## Paralemmin (PALM) in Bos taurus

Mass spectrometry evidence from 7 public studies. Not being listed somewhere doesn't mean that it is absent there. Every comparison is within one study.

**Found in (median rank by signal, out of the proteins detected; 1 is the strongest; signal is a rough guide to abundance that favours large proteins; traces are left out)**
* cerebral cortex; #320 of 1200 (1 study)
* arcuate nucleus; #760 of 4300 (1 study)
* testis; #1900 of 4400 (1 study)
* MDBK cells; #2100 of 3100 (1 study)
* kidney; #2700 of 5200 (1 study)
* MDBK cells (Bos taurus with Caprine alphaherpesvirus 1); #2200 of 3100 (1 study)

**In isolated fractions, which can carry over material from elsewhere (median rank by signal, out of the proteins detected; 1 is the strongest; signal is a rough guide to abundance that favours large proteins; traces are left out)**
* lens cortex, insoluble fraction; #43 of 1200 (1 study)
* lens cortex, soluble fraction; #160 of 710 (1 study)
* rod outer segments, membranes; #520 of 2900 (1 study)

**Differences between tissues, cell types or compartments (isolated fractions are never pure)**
* outer cortex region 1 vs outer cortex region 2 — insoluble fraction of lens cortex fiber cells from bovine lenses — 4.3× lower (n=4)
* outer cortex region 1 vs outer cortex region 2 — soluble fraction of lens cortex fiber cells from bovine lenses — 2.1× lower (n=4)
* outer cortex region 2 vs inner cortex — insoluble fraction of lens cortex fiber cells from bovine lenses — 2.1× higher (n=4)